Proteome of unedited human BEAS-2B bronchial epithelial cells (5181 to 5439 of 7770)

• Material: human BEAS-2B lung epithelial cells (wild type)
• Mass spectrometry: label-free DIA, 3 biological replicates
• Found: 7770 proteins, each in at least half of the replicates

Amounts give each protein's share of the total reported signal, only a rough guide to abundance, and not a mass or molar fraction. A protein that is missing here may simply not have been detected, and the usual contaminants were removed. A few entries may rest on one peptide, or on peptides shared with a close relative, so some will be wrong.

Rank	Gene	Accession	Description	Amount (ppm)	Detected in
5181	LPCAT1	Q8NF37	Lysophosphatidylcholine acyltransferase 1	13	3/3
5182	CPNE8	Q86YQ8	Copine-8	13	3/3
5183	ZFAND1	Q8TCF1	AN1-type zinc finger protein 1	13	3/3
5184	TSPAN14	Q8NG11	Tetraspanin-14	13	3/3
5185	ZCCHC17	Q9NP64	Zinc finger CCHC domain-containing protein 17	13	3/3
5186	BIN3	Q9NQY0	Bridging integrator 3	13	3/3
5187	MIOS	Q9NXC5	GATOR2 complex protein MIOS	13	3/3
5188	TBC1D2B	Q9UPU7	TBC1 domain family member 2B	13	3/3
5189	RBFOX3/RBFOX2/RBFOX1	A6NFN3	RNA binding protein fox-1 homolog 3	13	3/3
5190	ARHGEF28	Q8N1W1	Rho guanine nucleotide exchange factor 28	13	3/3
5191	GLIPR2	Q9H4G4	Golgi-associated plant pathogenesis-related protein 1	13	3/3
5192	OXSM	Q9NWU1	3-oxoacyl-[acyl-carrier-protein] synthase, mitochondrial	13	3/3
5193	RINT1	Q6NUQ1	RAD50-interacting protein 1	13	3/3
5194	PTPMT1	Q8WUK0	Phosphatidylglycerophosphatase and protein-tyrosine phosphatase 1	13	3/3
5195	AKT1	P31749	RAC-alpha serine/threonine-protein kinase	13	3/3
5196	CIC	Q96RK0	Protein capicua homolog	13	3/3
5197	PROS1	P07225	Vitamin K-dependent protein S	13	3/3
5198	AKAP17A	Q02040	A-kinase anchor protein 17A	13	3/3
5199	TRIM14	Q14142	Tripartite motif-containing protein 14	13	3/3
5200	ATL1	Q8WXF7	Atlastin-1	13	3/3
5201	MBNL2	Q5VZF2	Muscleblind-like protein 2	13	3/3
5202	ZDHHC12	Q96GR4	Palmitoyltransferase ZDHHC12	13	3/3
5203	NRBP2	Q9NSY0	Nuclear receptor-binding protein 2	13	3/3
5204	PANX1	Q96RD7	Pannexin-1	13	3/3
5205	CLTCL1	P53675	Clathrin heavy chain 2	13	2/3
5206	POLE2	P56282	DNA polymerase epsilon subunit 2	13	3/3
5207	BAG5	Q9UL15	BAG family molecular chaperone regulator 5	13	3/3
5208	VEZF1	Q14119	Vascular endothelial zinc finger 1	13	3/3
5209	SMARCAL1	Q9NZC9	SWI/SNF-related matrix-associated actin-dependent regulator of chromatin subfamily A-like protein 1	13	3/3
5210	ATG2A	Q2TAZ0	Autophagy-related protein 2 homolog A	13	3/3
5211	ECSIT	Q9BQ95	Evolutionarily conserved signaling intermediate in Toll pathway, mitochondrial	13	3/3
5212	PHC2	Q8IXK0	Polyhomeotic-like protein 2	13	3/3
5213	TADA3	O75528	Transcriptional adapter 3	13	3/3
5214	HPS3	Q969F9	BLOC-2 complex member HPS3	13	3/3
5215	ASF1A	Q9Y294	Histone chaperone ASF1A	13	3/3
5216	HECTD4	Q9Y4D8	Probable E3 ubiquitin-protein ligase HECTD4	13	3/3
5217	MEF2D	Q14814	Myocyte-specific enhancer factor 2D	13	3/3
5218	POLR3G	O15318	DNA-directed RNA polymerase III subunit RPC7	13	3/3
5219	MBD2	Q9UBB5	Methyl-CpG-binding domain protein 2	13	3/3
5220	ZNFX1	Q9P2E3	NFX1-type zinc finger-containing protein 1	13	3/3
5221	FBXO3	Q9UK99	F-box only protein 3	13	3/3
5222	KIF16B	Q96L93	Kinesin-like protein KIF16B	13	3/3
5223	EDEM3	Q9BZQ6	ER degradation-enhancing alpha-mannosidase-like protein 3	13	3/3
5224	WDR47	O94967	WD repeat-containing protein 47	13	3/3
5225	PLCB4	Q15147	1-phosphatidylinositol 4,5-bisphosphate phosphodiesterase beta-4	13	3/3
5226	RRN3	Q9NYV6	RNA polymerase I-specific transcription initiation factor RRN3	13	3/3
5227	AKAP11	Q9UKA4	A-kinase anchor protein 11	13	3/3
5228	MCCC1	Q96RQ3	Methylcrotonoyl-CoA carboxylase subunit alpha, mitochondrial	13	3/3
5229	REL	Q04864	Proto-oncogene c-Rel	13	3/3
5230	MAN1B1	Q9UKM7	Endoplasmic reticulum mannosyl-oligosaccharide 1,2-alpha-mannosidase	13	3/3
5231	RHPN2	Q8IUC4	Rhophilin-2	13	3/3
5232	PGM5	Q15124	Phosphoglucomutase-like protein 5	13	3/3
5233	OXR1	Q8N573	Oxidation resistance protein 1	13	3/3
5234	BCHE	P06276	Cholinesterase	13	3/3
5235	SSH2	Q76I76	Protein phosphatase Slingshot homolog 2	13	3/3
5236	BORCS6	Q96GS4	BLOC-1-related complex subunit 6	13	3/3
5237	UCK1	Q9HA47	Uridine-cytidine kinase 1	13	3/3
5238	SBF1	O95248	Myotubularin-related protein 5	13	3/3
5239	FBXO45	P0C2W1	F-box/SPRY domain-containing protein 1	13	3/3
5240	MRM1	Q6IN84	rRNA methyltransferase 1, mitochondrial	13	3/3
5241	PLAU	P00749	Urokinase-type plasminogen activator	13	3/3
5242	TMEM106B	Q9NUM4	Transmembrane protein 106B	13	3/3
5243	RDH13	Q8NBN7	Retinol dehydrogenase 13	13	3/3
5244	DDX52	Q9Y2R4	Probable ATP-dependent RNA helicase DDX52	13	3/3
5245	GPATCH8	Q9UKJ3	G patch domain-containing protein 8	13	3/3
5246	POLK	Q9UBT6	DNA polymerase kappa	13	3/3
5247	MGLL	Q99685	Monoglyceride lipase	13	3/3
5248	STK38L	Q9Y2H1	Serine/threonine-protein kinase 38-like	13	3/3
5249	SLC9A6	Q92581	Sodium/hydrogen exchanger 6	13	3/3
5250	HFE	Q30201	Hereditary hemochromatosis protein	13	3/3
5251	RICTOR	Q6R327	Rapamycin-insensitive companion of mTOR	13	3/3
5252	URB1	O60287	Nucleolar pre-ribosomal-associated protein 1	13	3/3
5253	YKT6	O15498	Synaptobrevin homolog YKT6	13	3/3
5254	BUD13	Q9BRD0	BUD13 homolog	13	3/3
5255	WDR41	Q9HAD4	WD repeat-containing protein 41	13	3/3
5256	MAFG	O15525	Transcription factor MafG	13	3/3
5257	PLEKHA5	Q9HAU0	Pleckstrin homology domain-containing family A member 5	13	3/3
5258	SLC26A2	P50443	Sulfate transporter	13	3/3
5259	CCBE1	Q6UXH8	Collagen and calcium-binding EGF domain-containing protein 1	13	3/3
5260	MOB3A	Q96BX8	MOB kinase activator 3A	12	3/3
5261	EIF2B2	P49770	Translation initiation factor eIF2B subunit beta	12	3/3
5262	GTF2H1	P32780	General transcription factor IIH subunit 1	12	3/3
5263	RPIA	P49247	Ribose-5-phosphate isomerase	12	3/3
5264	CAPN7	Q9Y6W3	Calpain-7	12	3/3
5265	MRPS17	Q9Y2R5	Small ribosomal subunit protein uS17m	12	2/3
5266	TTYH3	Q9C0H2	Protein tweety homolog 3	12	3/3
5267	INPP5B	P32019	Type II inositol 1,4,5-trisphosphate 5-phosphatase	12	3/3
5268	POLR1G	O15446	DNA-directed RNA polymerase I subunit RPA34	12	3/3
5269	MAPK7	Q13164	Mitogen-activated protein kinase 7	12	3/3
5270	HGSNAT	Q68CP4	Heparan-alpha-glucosaminide N-acetyltransferase	12	3/3
5271	SPIRE1	Q08AE8	Protein spire homolog 1	12	3/3
5272	YIPF3	Q9GZM5	Protein YIPF3	12	3/3
5273	RAB3IP	Q96QF0	Rab-3A-interacting protein	12	3/3
5274	CEP85	Q6P2H3	Centrosomal protein of 85 kDa	12	3/3
5275	SPG11	Q96JI7	Spatacsin	12	3/3
5276	BCL2L12	Q9HB09	Bcl-2-like protein 12	12	3/3
5277	POLR3A	O14802	DNA-directed RNA polymerase III subunit RPC1	12	3/3
5278	MIER3	Q7Z3K6	Mesoderm induction early response protein 3	12	3/3
5279	BMP1	P13497	Bone morphogenetic protein 1	12	3/3
5280	ACTR5	Q9H9F9	Actin-related protein 5	12	3/3
5281	TRMT5	Q32P41	tRNA (guanine(37)-N(1))-methyltransferase	12	3/3
5282	GGPS1	O95749	Geranylgeranyl pyrophosphate synthase	12	3/3
5283	NAF1	Q96HR8	H/ACA ribonucleoprotein complex non-core subunit NAF1	12	3/3
5284	TMT1A	Q9H8H3	Thiol S-methyltransferase TMT1A	12	3/3
5285	TNS2	Q63HR2	Tensin-2	12	3/3
5286	TIMM10B	Q9Y5J6	Mitochondrial import inner membrane translocase subunit Tim10 B	12	3/3
5287	NGDN	Q8NEJ9	Neuroguidin	12	3/3
5288	ARPP19	P56211	cAMP-regulated phosphoprotein 19	12	3/3
5289	GRPEL2	Q8TAA5	GrpE protein homolog 2, mitochondrial	12	3/3
5290	PCMTD1	Q96MG8	Protein-L-isoaspartate O-methyltransferase domain-containing protein 1	12	3/3
5291	LAGE3	Q14657	EKC/KEOPS complex subunit LAGE3	12	3/3
5292	ACTR8	Q9H981	Actin-related protein 8	12	3/3
5293	OSBPL1A	Q9BXW6	Oxysterol-binding protein-related protein 1	12	3/3
5294	KDM1B	Q8NB78	Lysine-specific histone demethylase 2	12	3/3
5295	FAM117A	Q9C073	Protein FAM117A	12	3/3
5296	DUS3L	Q96G46	tRNA-dihydrouridine(47) synthase [NAD(P)(+)]-like	12	3/3
5297	HTRA1	Q92743	Serine protease HTRA1	12	3/3
5298	ATP13A3	Q9H7F0	Polyamine-transporting ATPase 13A3	12	3/3
5299	DCUN1D3	Q8IWE4	DCN1-like protein 3	12	3/3
5300	MED12	Q93074	Mediator of RNA polymerase II transcription subunit 12	12	3/3
5301	MPHOSPH10	O00566	U3 small nucleolar ribonucleoprotein protein MPP10	12	3/3
5302	MOCS3	O95396	Adenylyltransferase and sulfurtransferase MOCS3	12	3/3
5303	NTAQ1	Q96HA8	Protein N-terminal glutamine amidohydrolase	12	3/3
5304	ALKBH3	Q96Q83	Alpha-ketoglutarate-dependent dioxygenase alkB homolog 3	12	3/3
5305	MED11	Q9P086	Mediator of RNA polymerase II transcription subunit 11	12	3/3
5306	HOXC8	P31273	Homeobox protein Hox-C8	12	3/3
5307	NR2C2	P49116	Nuclear receptor subfamily 2 group C member 2	12	3/3
5308	EIF5A2	Q9GZV4	Eukaryotic translation initiation factor 5A-2	12	3/3
5309	IMPA2	O14732	Inositol monophosphatase 2	12	3/3
5310	DYNLT3	P51808	Dynein light chain Tctex-type 3	12	3/3
5311	GPATCH4	Q5T3I0	G patch domain-containing protein 4	12	3/3
5312	WRN	Q14191	Bifunctional 3'-5' exonuclease/ATP-dependent helicase WRN	12	3/3
5313	CREBBP	Q92793	CREB-binding protein	12	3/3
5314	FOXRED2	Q8IWF2	FAD-dependent oxidoreductase domain-containing protein 2	12	3/3
5315	FYN	P06241	Tyrosine-protein kinase Fyn	12	3/3
5316	SP1	P08047	Transcription factor Sp1	12	3/3
5317	TDRKH	Q9Y2W6	Tudor and KH domain-containing protein	12	3/3
5318	CRADD	P78560	Death domain-containing protein CRADD	12	3/3
5319	CDAN1	Q8IWY9	Codanin-1	12	3/3
5320	BCAS3	Q9H6U6	BCAS3 microtubule associated cell migration factor	12	3/3
5321	LITAF	Q99732	Lipopolysaccharide-induced tumor necrosis factor-alpha factor	12	3/3
5322	DKK3	Q9UBP4	Dickkopf-related protein 3	12	3/3
5323	MED8	Q96G25	Mediator of RNA polymerase II transcription subunit 8	12	3/3
5324	PXK	Q7Z7A4	PX domain-containing protein kinase-like protein	12	3/3
5325	TYMP	P19971	Thymidine phosphorylase	12	3/3
5326	POM121C	A8CG34	Nuclear envelope pore membrane protein POM 121C	12	3/3
5327	UVSSA	Q2YD98	UV-stimulated scaffold protein A	12	2/3
5328	NEK1	Q96PY6	Serine/threonine-protein kinase Nek1	12	3/3
5329	SLC38A2	Q96QD8	Sodium-coupled neutral amino acid symporter 2	12	3/3
5330	STX6	O43752	Syntaxin-6	12	3/3
5331	RRP7A	Q9Y3A4	Ribosomal RNA-processing protein 7 homolog A	12	3/3
5332	LIMD2	Q9BT23	LIM domain-containing protein 2	12	3/3
5333	ZNF830	Q96NB3	Zinc finger protein 830	12	3/3
5334	ATG2B	Q96BY7	Autophagy-related protein 2 homolog B	12	3/3
5335	POLR3D	P05423	DNA-directed RNA polymerase III subunit RPC4	12	3/3
5336	ALG10/ALG10B	Q5BKT4	Dol-P-Glc:Glc(2)Man(9)GlcNAc(2)-PP-Dol alpha-1,2-glucosyltransferase	12	3/3
5337	GTPBP2	Q9BX10	GTP-binding protein 2	12	3/3
5338	RASA3	Q14644	Ras GTPase-activating protein 3	12	3/3
5339	TCEAL5/TCEAL6/TCEAL3	Q5H9L2	Transcription elongation factor A protein-like 5	12	3/3
5340	TPST1	O60507	Protein-tyrosine sulfotransferase 1	12	3/3
5341	ZNF24	P17028	Zinc finger protein 24	12	3/3
5342	ITGA2	P17301	Integrin alpha-2	12	3/3
5343	P2RX4	Q99571	P2X purinoceptor 4	12	3/3
5344	RHOBTB3	O94955	Rho-related BTB domain-containing protein 3	12	3/3
5345	SLC37A4	O43826	Glucose-6-phosphate exchanger SLC37A4	12	3/3
5346	PAPOLG	Q9BWT3	Poly(A) polymerase gamma	12	3/3
5347	SNCA	P37840	Alpha-synuclein	12	3/3
5348	TPRG1L	Q5T0D9	Tumor protein p63-regulated gene 1-like protein	12	3/3
5349	ZNF512B	Q96KM6	Zinc finger protein 512B	12	3/3
5350	RBP7	Q96R05	Retinoid-binding protein 7	12	3/3
5351	NARF	Q9UHQ1	Nuclear prelamin A recognition factor	12	3/3
5352	PSRC1	Q6PGN9	Proline/serine-rich coiled-coil protein 1	12	3/3
5353	APOBEC3G	Q9HC16	DNA dC->dU-editing enzyme APOBEC-3G	12	3/3
5354	CRTC2	Q53ET0	CREB-regulated transcription coactivator 2	12	3/3
5355	ITGBL1	O95965	Integrin beta-like protein 1	12	3/3
5356	CCHCR1	Q8TD31	Coiled-coil alpha-helical rod protein 1	12	3/3
5357	SCAMP2	O15127	Secretory carrier-associated membrane protein 2	12	3/3
5358	NADK	O95544	NAD kinase	12	3/3
5359	GNB1L	Q9BYB4	Guanine nucleotide-binding protein subunit beta-like protein 1	12	3/3
5360	LRRC1	Q9BTT6	Leucine-rich repeat-containing protein 1	12	3/3
5361	SELENOS	Q9BQE4	Selenoprotein S	12	3/3
5362	TAPBPL	Q9BX59	Tapasin-related protein	12	3/3
5363	SH2B1	Q9NRF2	SH2B adapter protein 1	12	3/3
5364	COPRS	Q9NQ92	Coordinator of PRMT5 and differentiation stimulator	12	3/3
5365	NPRL3	Q12980	GATOR1 complex protein NPRL3	12	3/3
5366	BUB1	O43683	Mitotic checkpoint serine/threonine-protein kinase BUB1	12	3/3
5367	COL6A2	P12110	Collagen alpha-2(VI) chain	12	3/3
5368	VPS41	P49754	Vacuolar protein sorting-associated protein 41 homolog	12	3/3
5369	RANBP6	O60518	Ran-binding protein 6	12	3/3
5370	COL1A2	P08123	Collagen alpha-2(I) chain	12	3/3
5371	TPBG	Q13641	Trophoblast glycoprotein	12	3/3
5372	ANKRD50	Q9ULJ7	Ankyrin repeat domain-containing protein 50	12	3/3
5373	TRPT1	Q86TN4	tRNA 2'-phosphotransferase 1	12	3/3
5374	TEDC1	Q86SX3	Tubulin epsilon and delta complex protein 1	12	3/3
5375	MADD	Q8WXG6	MAP kinase-activating death domain protein	12	3/3
5376	FNBP4	Q8N3X1	Formin-binding protein 4	12	3/3
5377	KIAA0319L	Q8IZA0	Dyslexia-associated protein KIAA0319-like protein	12	3/3
5378	CCNT1	O60563	Cyclin-T1	12	3/3
5379	ADISSP	Q9GZN8	Adipose-secreted signaling protein	12	3/3
5380	BMP2K	Q9NSY1	BMP-2-inducible protein kinase	12	3/3
5381	FBN2	P35556	Fibrillin-2	12	3/3
5382	MAP2K7	O14733	Dual specificity mitogen-activated protein kinase kinase 7	12	3/3
5383	FBXO9	Q9UK97	F-box only protein 9	12	3/3
5384	MTNAP1	Q9BSJ5	Mitochondrial nucleoid-associated protein 1	12	3/3
5385	ZC3H13	Q5T200	Zinc finger CCCH domain-containing protein 13	12	3/3
5386	TSEN2	Q8NCE0	tRNA-splicing endonuclease subunit Sen2	12	3/3
5387	FLCN	Q8NFG4	Folliculin	12	3/3
5388	FAAP100	Q0VG06	Fanconi anemia core complex-associated protein 100	12	3/3
5389	SCAMP1	O15126	Secretory carrier-associated membrane protein 1	12	3/3
5390	TTF2	Q9UNY4	Transcription termination factor 2	12	3/3
5391	TMEM223	A0PJW6	Transmembrane protein 223	12	3/3
5392	ZNF579	Q8NAF0	Zinc finger protein 579	12	3/3
5393	RGMB	Q6NW40	Repulsive guidance molecule B	12	3/3
5394	ZNF384	Q8TF68	Zinc finger protein 384	12	3/3
5395	SLC7A6	Q92536	Y+L amino acid transporter 2	12	3/3
5396	ACTA2/ACTC1/ACTA1	P62736	Actin, aortic smooth muscle	12	3/3
5397	ISG20	Q96AZ6	Interferon-stimulated gene 20 kDa protein	12	3/3
5398	ATG13	O75143	Autophagy-related protein 13	12	3/3
5399	CASP10	Q92851	Caspase-10	12	3/3
5400	SECTM1	Q8WVN6	Secreted and transmembrane protein 1	12	3/3
5401	PRR12	Q9ULL5	Proline-rich protein 12	12	3/3
5402	GOLM2	Q6P4E1	Protein GOLM2	12	3/3
5403	SLC25A40	Q8TBP6	Mitochondrial glutathione transporter SLC25A40	12	3/3
5404	GSTT2/GSTT2B	P0CG29	Glutathione S-transferase theta-2	12	3/3
5405	SFRP1	Q8N474	Secreted frizzled-related protein 1	12	3/3
5406	PLD1	Q13393	Phospholipase D1	12	3/3
5407	TSEN54	Q7Z6J9	tRNA-splicing endonuclease subunit Sen54	12	3/3
5408	ZDHHC5	Q9C0B5	Palmitoyltransferase ZDHHC5	12	3/3
5409	SAMD4A	Q9UPU9	Protein Smaug homolog 1	12	3/3
5410	RPP25L	Q8N5L8	Ribonuclease P protein subunit p25-like protein	12	3/3
5411	LRRC41	Q15345	Leucine-rich repeat-containing protein 41	12	3/3
5412	KIAA1143	Q96AT1	Uncharacterized protein KIAA1143	12	3/3
5413	DYNC2H1	Q8NCM8	Cytoplasmic dynein 2 heavy chain 1	12	3/3
5414	PIAS4	Q8N2W9	E3 SUMO-protein ligase PIAS4	11	3/3
5415	SETX	Q7Z333	Probable helicase senataxin	11	3/3
5416	MAOA	P21397	Amine oxidase [flavin-containing] A	11	3/3
5417	CROCC	Q5TZA2	Rootletin	11	3/3
5418	COQ9	O75208	Ubiquinone biosynthesis protein COQ9, mitochondrial	11	3/3
5419	ASAP2	O43150	Arf-GAP with SH3 domain, ANK repeat and PH domain-containing protein 2	11	3/3
5420	HSCB	Q8IWL3	Iron-sulfur cluster co-chaperone protein HscB	11	3/3
5421	AP5S1	Q9NUS5	AP-5 complex subunit sigma-1	11	3/3
5422	ZNF593	O00488	Zinc finger protein 593	11	3/3
5423	PIAS1	O75925	E3 SUMO-protein ligase PIAS1	11	3/3
5424	POLG	P54098	DNA polymerase subunit gamma-1	11	3/3
5425	POLR1F	Q3B726	DNA-directed RNA polymerase I subunit RPA43	11	3/3
5426	NDUFA1	O15239	NADH dehydrogenase [ubiquinone] 1 alpha subcomplex subunit 1	11	3/3
5427	SLC25A33	Q9BSK2	Solute carrier family 25 member 33	11	3/3
5428	MGAT4B	Q9UQ53	Alpha-1,3-mannosyl-glycoprotein 4-beta-N-acetylglucosaminyltransferase B	11	3/3
5429	GUF1	Q8N442	Translation factor GUF1, mitochondrial	11	3/3
5430	NAA16	Q6N069	N-alpha-acetyltransferase 16, NatA auxiliary subunit	11	3/3
5431	PSMC3IP	Q9P2W1	Homologous-pairing protein 2 homolog	11	3/3
5432	UPF3B	Q9BZI7	Regulator of nonsense transcripts 3B	11	3/3
5433	SLC17A5	Q9NRA2	Sialin	11	3/3
5434	LMBRD2	Q68DH5	G-protein coupled receptor-associated protein LMBRD2	11	3/3
5435	P4HTM	Q9NXG6	Transmembrane prolyl 4-hydroxylase	11	3/3
5436	TBPL1	P62380	TATA box-binding protein-like 1	11	3/3
5437	DVL1/DVL1P1	O14640	Segment polarity protein dishevelled homolog DVL-1	11	3/3
5438	RABGAP1L	Q5R372	Rab GTPase-activating protein 1-like	11	3/3
5439	CHD2	O14647	Chromodomain-helicase-DNA-binding protein 2	11	3/3